Methylenetetrahydrofolate reductase 1 (MET12) in Saccharomyces cerevisiae [P46151]

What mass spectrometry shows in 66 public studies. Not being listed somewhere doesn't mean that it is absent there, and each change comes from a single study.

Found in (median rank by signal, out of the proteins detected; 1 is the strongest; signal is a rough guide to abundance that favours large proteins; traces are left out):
* cultured cells — rank 1500 of 3400 (60 studies, middle half 1300 to 1700)
* meiotic cells — rank 1500 of 2600 (1 study)

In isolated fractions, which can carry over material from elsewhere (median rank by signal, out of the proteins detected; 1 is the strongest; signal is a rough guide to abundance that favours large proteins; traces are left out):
* cultured cells, chromatin — rank 1000 of 4000 (1 study)

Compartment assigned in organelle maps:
* cytosol — yeast cells

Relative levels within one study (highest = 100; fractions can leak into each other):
* fractions of cultured cells: whole 100, ER membranes, Rtn1 immunoisolation 17, crude membranes 14, carbonate-washed membranes 9
* fractions of cultured cells: 50 kDa filter retentate 100, 100 kDa filter retentate 77, 30 kDa filter retentate 6
* fractions of cultured cells: cytosol 100, 3,000 g pellet 16, 6,000 g pellet 14, 12,000 g pellet 13, down to 24,000 g pellet 6

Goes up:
* nitrogen limitation (C/N 30) vs carbon limitation, in Saccharomyces cerevisiae chemostat cultures at dilution rate 0.2 per hour: 1.4× (n=2)
* nitrogen limitation (C/N 50) vs carbon limitation, in Saccharomyces cerevisiae chemostat cultures at dilution rate 0.2 per hour: 1.6× (n=2)
* Hsf1 depletion with Msn2/Msn4 deletion vs wild type, at 42 °C for 60 min, in Saccharomyces cerevisiae cells: 2.5× (n=3)
* 42 °C for 30 min vs 25 °C, Hsf1-depleted Msn2/4-deleted cells, in Saccharomyces cerevisiae anchor-away strain cells: 1.9× (n=3)
* desiccated and rehydrated soluble fraction vs total lysate, in clarified lysate of Saccharomyces cerevisiae BY4742 cells from log-phase culture: 1.6× (n=3)

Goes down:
* 46 °C for 10 min vs 25 °C, in soluble fraction of Saccharomyces cerevisiae cultures: 5.2× (n=3)
* 42 °C for 60 min vs 25 °C, wild type, in Saccharomyces cerevisiae cells: 3.9× (n=3)

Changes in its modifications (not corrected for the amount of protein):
* S120 phosphorylation (P46151): nitrogen starvation vs exponential growth, wild type, in Saccharomyces cerevisiae wild-type cells grown in synthetic dextrose complete medium: 3× higher (n=6)
* S358 phosphorylation (P46151): rapamycin for 1 h vs untreated, in npr1 deletion cells, in Saccharomyces cerevisiae cells grown in synthetic dextrose complete medium: 2.7× higher (n=3)
* S358 phosphorylation (P46151): nitrogen starvation vs exponential growth, wild type, in Saccharomyces cerevisiae wild-type cells grown in synthetic dextrose complete medium: 4.4× higher (n=6)
* S359 phosphorylation (P46151): rapamycin for 1 h vs untreated, in npr1 deletion cells, in Saccharomyces cerevisiae cells grown in synthetic dextrose complete medium: 3.6× higher (n=3)
* S359 phosphorylation (P46151): nitrogen starvation vs exponential growth, wild type, in Saccharomyces cerevisiae wild-type cells grown in synthetic dextrose complete medium: 6.6× higher (n=6)
* S362 phosphorylation (P46151): rapamycin for 1 h vs untreated, in npr1 deletion cells, in Saccharomyces cerevisiae cells grown in synthetic dextrose complete medium: 13× higher (n=3)
* S362 phosphorylation (P46151): nitrogen starvation vs exponential growth, wild type, in Saccharomyces cerevisiae wild-type cells grown in synthetic dextrose complete medium: 2.2× higher (n=6)
* S421 phosphorylation (P46151): nitrogen starvation vs exponential growth, wild type, in Saccharomyces cerevisiae wild-type cells grown in synthetic dextrose complete medium: 8.2× higher (n=6)
* T407 phosphorylation (P46151): nitrogen starvation vs exponential growth, wild type, in Saccharomyces cerevisiae wild-type cells grown in synthetic dextrose complete medium: 2.2× higher (n=6)